## Proteins in conditioned medium from human patient-derived neuroblastoma tumoroids (1 to 380 of 760)

Tumoroids grown from neuroblastoma biopsies or resections were washed and kept for a day in plain serum-free medium. The conditioned medium was then concentrated and analysed by label-free mass spectrometry to catalogue what the tumour cells release. Neuroblastoma arises from neural crest cells of the developing sympathetic nervous system, and its secretions are thought to help suppress T cells in the tumour microenvironment.

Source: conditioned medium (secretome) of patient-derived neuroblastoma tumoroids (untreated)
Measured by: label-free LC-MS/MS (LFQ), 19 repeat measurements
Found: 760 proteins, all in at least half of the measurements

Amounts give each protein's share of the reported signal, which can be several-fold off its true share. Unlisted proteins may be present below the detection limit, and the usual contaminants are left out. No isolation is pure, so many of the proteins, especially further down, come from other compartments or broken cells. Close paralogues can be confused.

CHGA  2.1%, detected in 15 of 19
H2AC6/H2AC25  1.9%, detected in 18 of 19
ACTG1  1.8%
H2BC14/H2BC15/H2BC9/…  1.7%, detected in 18 of 19
NME1-NME2  1.4%
RPS27A  1.2%
ACTC1/ACTA1  1.2%
LDHB  1.2%
H4C1  1.1%, detected in 18 of 19
HSP90AB1  1.1%
PPIA  1%
TPI1  0.96%
ALDOA  0.95%
VIM  0.94%, detected in 18 of 19
EIF2S2  0.91%, detected in 16 of 19
RPL4  0.91%, detected in 17 of 19
NASP  0.9%, detected in 18 of 19
YWHAZ  0.88%
NME1  0.86%
LDHA  0.85%
PRDX1  0.8%
PFN1  0.76%
ENO1  0.76%
TMSB4X  0.73%, detected in 14 of 19
GAPDH  0.72%
YWHAE  0.71%
NPM1  0.7%
SET  0.66%
UCHL1  0.65%
H3C1  0.64%, detected in 17 of 19
EEF1A1  0.64%
SOD1  0.62%
HMGB1/HMGB1P1  0.61%
YWHAB  0.61%
B2M  0.6%
GAP43  0.6%, detected in 15 of 19
HNRNPA2B1  0.6%
PRDX2  0.6%
PKM  0.59%
PEBP1  0.57%
HSP90AA1  0.55%
TXN  0.55%
MDK  0.54%, detected in 17 of 19
NCL  0.53%
HSPA8  0.52%
CFL1  0.5%
ARHGDIA  0.49%
TUBB2B  0.46%
BASP1  0.44%, detected in 18 of 19
Glucose-6-phosphate isomerase (B4DVJ0)  0.42%
TUBA1B  0.42%
APP  0.39%
ANP32A  0.39%
PSMB7  0.37%
TKT  0.37%
Serotransferrin (Q53H26)  0.37%, detected in 18 of 19
DKFZp686J1372  0.37%
HMGB2  0.36%, detected in 17 of 19
EEF1G  0.36%
CST3  0.36%, detected in 18 of 19
PGAM1  0.33%
HNRNPA1  0.33%
RPLP2  0.32%
IGFBP2  0.32%
YWHAG  0.31%
MARCKS  0.31%
HSPE1  0.31%, detected in 18 of 19
TIMP2  0.3%
HSPD1  0.3%
CHD4  0.29%, detected in 15 of 19
YBX1  0.29%
CCT3  0.28%
DPYSL2  0.28%
PCOLCE  0.28%, detected in 18 of 19
GDI1  0.28%
TUBB4B  0.28%
H1-4  0.28%, detected in 17 of 19
EEF1B2  0.27%
PTMA  0.26%, detected in 18 of 19
YWHAQ  0.26%
SPARC  0.26%, detected in 18 of 19
STMN1  0.26%, detected in 18 of 19
ILF2  0.26%, detected in 17 of 19
SERPINF1  0.25%, detected in 16 of 19
TUBB  0.25%
MDH1  0.24%
DBI  0.24%
HNRNPD  0.24%
RPL5  0.24%
GSTP1  0.24%
CDH2  0.24%, detected in 16 of 19
PGK1  0.24%
RPLP1  0.23%
UBE2N  0.23%
Serotransferrin (B4E1B2)  0.23%, detected in 14 of 19
HSPA6/HSPA7  0.22%, detected in 15 of 19
FUS  0.22%, detected in 14 of 19
CALR  0.21%
SCRN1  0.21%, detected in 14 of 19
TIMP1  0.2%, detected in 18 of 19
EEF2  0.2%
PPIB  0.2%
PARK7  0.2%
ACTN1  0.19%
GDI2  0.19%
TCP1  0.19%, detected in 18 of 19
CKB  0.19%, detected in 18 of 19
SERBP1  0.19%
GLO1  0.18%
MYH9  0.18%
CALM2/CALM1/CALM3  0.18%
STIP1  0.18%
TUBB8  0.18%, detected in 13 of 19
HSPA4  0.18%
ENO2  0.17%, detected in 18 of 19
HDGF  0.17%
RPS28  0.17%
SFPQ  0.17%, detected in 17 of 19
MDH2  0.16%
VCP  0.16%
FASN  0.16%
JPT1  0.16%, detected in 18 of 19
PTBP1  0.15%
FKBP1A  0.15%
HINT1  0.15%
LGALS3BP  0.15%, detected in 18 of 19
TBCA  0.15%, detected in 17 of 19
HSPA5  0.15%
ACTN4  0.15%
RAN  0.15%
HNRNPC  0.14%
HNRNPK  0.14%
EEF1D  0.14%
MAP4  0.14%, detected in 17 of 19
NUCKS1  0.14%, detected in 18 of 19
PRDX6  0.14%
AHCY  0.14%
IGFBPL1  0.14%, detected in 15 of 19
PDIA3  0.14%
MAPT  0.14%, detected in 13 of 19
RBBP4  0.14%, detected in 17 of 19
MMP2  0.14%
EIF5A/EIF5AL1  0.14%
CHGB  0.13%, detected in 14 of 19
PSAT1  0.13%, detected in 18 of 19
TPM4  0.13%, detected in 18 of 19
SNRPD2  0.13%, detected in 17 of 19
XRCC5  0.13%, detected in 18 of 19
HNRNPAB  0.13%
RPS21  0.13%, detected in 18 of 19
NEDD8  0.13%, detected in 14 of 19
RPLP0  0.13%
NACA  0.13%, detected in 17 of 19
UBE2L3  0.13%
MAP1B  0.13%
CRABP1  0.12%, detected in 12 of 19
COL1A1  0.12%, detected in 10 of 19
FKBP4  0.12%, detected in 18 of 19
SCG3  0.12%, detected in 16 of 19
H2AC21  0.12%, detected in 17 of 19
FSCN1  0.12%
RPS12  0.12%
RBMX  0.12%, detected in 17 of 19
ANP32B  0.12%, detected in 17 of 19
PCMT1  0.12%, detected in 18 of 19
CCT2  0.12%
PSMA6  0.12%
C1QBP  0.12%, detected in 17 of 19
FTO  0.12%, detected in 14 of 19
CLSTN1  0.12%
PSMA1  0.12%
FABP5  0.12%, detected in 16 of 19
NUTF2  0.12%
PSMA5  0.12%
LGALS1  0.11%, detected in 13 of 19
PSMB3  0.11%
PSMA7  0.11%
CRMP1  0.11%, detected in 17 of 19
EZR  0.11%
PPA1  0.11%
PABPC1  0.11%
RPL10A  0.11%
PAICS  0.11%, detected in 17 of 19
CAND1  0.11%
H2AZ1  0.11%, detected in 16 of 19
ILF3  0.11%, detected in 18 of 19
FKBP3  0.11%
CCT6A  0.11%, detected in 18 of 19
YWHAH  0.11%
TUBA1A/TUBA3D/TUBA3C  0.11%
ALYREF  0.1%, detected in 17 of 19
DDAH1  0.1%, detected in 16 of 19
MYL6  0.1%
CCT8  0.1%, detected in 18 of 19
DUT  0.1%, detected in 17 of 19
XRCC6  0.1%, detected in 18 of 19
IGFBP5  0.1%, detected in 10 of 19
HNRNPL  0.099%, detected in 17 of 19
TSN  0.097%, detected in 17 of 19
ST13/ST13P5  0.095%, detected in 18 of 19
SRSF1  0.094%, detected in 13 of 19
DBN1  0.092%, detected in 18 of 19
BCAP31  0.091%, detected in 11 of 19
SNRPD1  0.091%, detected in 16 of 19
RANBP1  0.09%, detected in 17 of 19
SPOCK1  0.09%, detected in 18 of 19
IGF1  0.09%, detected in 15 of 19
PNP  0.089%
SUB1  0.089%, detected in 18 of 19
CSTB  0.089%
CACYBP  0.089%, detected in 17 of 19
PSAP  0.088%
UBE2V2  0.088%, detected in 18 of 19
ERH  0.088%, detected in 14 of 19
MAGOHB  0.087%, detected in 16 of 19
HSPH1  0.087%, detected in 18 of 19
SEPTIN7  0.086%, detected in 18 of 19
CLTC  0.086%
CTTN  0.085%, detected in 18 of 19
PSMA3  0.085%
FDPS  0.085%, detected in 16 of 19
TPT1  0.084%, detected in 18 of 19
VGF  0.084%, detected in 16 of 19
HNRNPU  0.084%, detected in 17 of 19
PSMA4  0.083%
UBE2I  0.083%, detected in 18 of 19
SRP9  0.083%, detected in 17 of 19
KHDRBS1  0.083%, detected in 16 of 19
H1-5  0.083%, detected in 15 of 19
CCT7  0.082%
S100A11  0.082%, detected in 12 of 19
CCT5  0.082%
FBLN1  0.082%, detected in 18 of 19
NUDC  0.082%, detected in 18 of 19
NAP1L1  0.082%, detected in 18 of 19
RBM8A  0.082%, detected in 18 of 19
Far upstream element-binding protein 1 (B4E0X8)  0.082%, detected in 16 of 19
RAD23B  0.081%, detected in 17 of 19
MAPRE1  0.081%, detected in 17 of 19
SH3BGRL3  0.081%, detected in 15 of 19
AKR1B1  0.08%
LMNA  0.08%, detected in 18 of 19
HMGA1  0.08%, detected in 15 of 19
LMNB1  0.08%, detected in 17 of 19
EEF1A2  0.079%, detected in 15 of 19
HNRNPA3  0.078%, detected in 16 of 19
RPL12  0.078%, detected in 15 of 19
PSMA2  0.077%
APEX1  0.077%, detected in 17 of 19
KPNB1  0.077%
PRDX5  0.076%, detected in 17 of 19
PGD  0.076%
PDCD5  0.075%, detected in 18 of 19
ACLY  0.075%
CLU  0.075%, detected in 14 of 19
DBH  0.074%, detected in 12 of 19
RPL18  0.074%, detected in 17 of 19
RPL10  0.074%, detected in 15 of 19
MSN  0.074%, detected in 18 of 19
OTUB1  0.073%, detected in 18 of 19
TH  0.073%, detected in 14 of 19
PSMB5  0.073%, detected in 14 of 19
PSMB1  0.072%
PSME1  0.072%, detected in 18 of 19
SPTAN1  0.072%
UBA1  0.072%
PFDN2  0.071%, detected in 16 of 19
CCT4  0.071%, detected in 18 of 19
GLOD4  0.071%
LTA4H  0.071%
CNDP2  0.07%
FBXO39  0.07%, detected in 16 of 19
RPSA/RPSA2  0.07%, detected in 18 of 19
MANF  0.07%, detected in 16 of 19
PARP1  0.07%, detected in 16 of 19
DPY30  0.069%, detected in 17 of 19
PCBP1  0.069%
TAGLN2  0.069%, detected in 15 of 19
QSOX1  0.068%, detected in 13 of 19
EIF4B  0.068%, detected in 18 of 19
SSB  0.068%
NPEPPS  0.067%
P4HB  0.067%
DDT/DDTL  0.067%, detected in 18 of 19
PCNP  0.066%, detected in 16 of 19
PDIA6  0.066%
NONO  0.066%, detected in 16 of 19
PSME2  0.065%, detected in 18 of 19
HSPA1A/HSPA1B  0.064%, detected in 18 of 19
HSP90B1  0.064%
CBX1  0.063%, detected in 17 of 19
PTN  0.063%, detected in 13 of 19
COL6A1  0.063%, detected in 18 of 19
TMPO  0.062%, detected in 17 of 19
SNRPD3  0.062%, detected in 16 of 19
DDX39B  0.062%, detected in 18 of 19
G3BP1  0.062%, detected in 17 of 19
DYNC1I2  0.062%, detected in 18 of 19
PFN2  0.062%
TRMT61A  0.062%, detected in 11 of 19
NUCB1  0.062%, detected in 18 of 19
HMGB3  0.061%, detected in 16 of 19
SUMO1  0.061%, detected in 16 of 19
EIF3J  0.061%, detected in 18 of 19
CUTA  0.061%
CAP1  0.06%
RPS4X  0.06%, detected in 18 of 19
MAP1LC3B/MAP1LC3B2  0.06%, detected in 16 of 19
DLK1  0.06%, detected in 13 of 19
SF1  0.059%, detected in 17 of 19
LSM8  0.059%, detected in 11 of 19
PSMB4  0.059%
EDF1  0.059%, detected in 15 of 19
LUM  0.059%, detected in 12 of 19
PTGES3  0.059%, detected in 15 of 19
UFM1  0.058%
IDI1  0.058%, detected in 14 of 19
GNPDA1  0.058%, detected in 16 of 19
EWSR1  0.058%, detected in 14 of 19
IPO5  0.058%
TP53BP1  0.058%, detected in 11 of 19
UBA2  0.058%, detected in 17 of 19
DYNLL1  0.057%, detected in 16 of 19
CLTA  0.057%, detected in 18 of 19
PDIA4  0.057%
PPP2R1A  0.057%
DPYSL3  0.056%, detected in 16 of 19
MARCKSL1  0.056%, detected in 12 of 19
SEPTIN11  0.056%
MAP2  0.056%, detected in 16 of 19
CALU  0.055%
TPD52L2  0.054%, detected in 17 of 19
SEPTIN2  0.054%
BLMH  0.054%, detected in 16 of 19
RPS2  0.054%, detected in 16 of 19
IDH1  0.054%, detected in 14 of 19
MTPN  0.054%, detected in 15 of 19
SYNCRIP  0.053%
PCSK1N  0.053%, detected in 15 of 19
TUBB3  0.052%, detected in 16 of 19
SF3B3  0.052%, detected in 17 of 19
HARS1  0.052%, detected in 18 of 19
SKP1  0.051%, detected in 17 of 19
IGL@  0.051%, detected in 12 of 19
SCG2  0.051%, detected in 15 of 19
ABRACL  0.051%, detected in 15 of 19
RPS8  0.051%
TRIM28  0.051%, detected in 15 of 19
HNRNPDL  0.051%, detected in 16 of 19
HPRT1  0.051%, detected in 18 of 19
PITPNB  0.05%, detected in 17 of 19
CAPZA1  0.05%, detected in 18 of 19
ALDOC  0.05%, detected in 17 of 19
PRKCSH  0.05%, detected in 17 of 19
RPL7  0.049%, detected in 15 of 19
BTF3  0.049%, detected in 15 of 19
IGF2  0.049%, detected in 12 of 19
CAPRIN1  0.049%, detected in 17 of 19
PRDX3  0.048%, detected in 17 of 19
GOLM1  0.047%
PFDN6  0.047%, detected in 17 of 19
MYL12A/MYL12B  0.047%, detected in 16 of 19
VCAN  0.047%, detected in 16 of 19
CAT  0.047%, detected in 15 of 19
ENOPH1  0.046%, detected in 16 of 19
MAT2A  0.046%, detected in 17 of 19
CYCS  0.045%, detected in 15 of 19
DAG1  0.045%, detected in 18 of 19
FH  0.045%, detected in 18 of 19
PAFAH1B1  0.045%, detected in 17 of 19
CRIP2  0.045%, detected in 17 of 19
RPS11  0.044%, detected in 15 of 19
BANF1  0.044%
DPYSL5  0.044%, detected in 17 of 19
PSMB6  0.044%, detected in 15 of 19
CIRBP  0.044%, detected in 15 of 19
PAFAH1B2  0.044%, detected in 18 of 19
ENSA  0.043%, detected in 15 of 19
BUB3  0.043%, detected in 13 of 19
GPI  0.043%, detected in 13 of 19

Neuroendocrine and neuronal markers typical of neuroblastoma rank high, including chromogranin-A, neuromodulin (GAP43), UCHL1 and the growth factor midkine. Much of the list is abundant cytoplasmic and nuclear protein, such as glycolytic enzymes, 14-3-3 proteins, chaperones and histones. These probably reach the medium inside extracellular vesicles or from dying cells rather than by classical secretion. Values are each protein's share of the total signal, not absolute amounts. The replicates are technical repeats, repeated injections of tumoroid secretomes, not separate individuals.